BCL2L15, AP complex subunit beta in Sus scrofa

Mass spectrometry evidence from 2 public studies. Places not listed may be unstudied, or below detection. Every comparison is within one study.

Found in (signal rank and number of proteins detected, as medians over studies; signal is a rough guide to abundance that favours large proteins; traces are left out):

  ileum: #1200 of 3300 (1 study)
  jejunum: #1800 of 3500 (1 study)
  lung: #3200 of 4600 (1 study)

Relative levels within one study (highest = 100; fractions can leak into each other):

  jejunum 100, distal colon 57, proximal colon 52

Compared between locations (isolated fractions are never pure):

  gastrointestinal mucus of adult pig; jejunum vs proximal colon: 1.9x higher (n=3)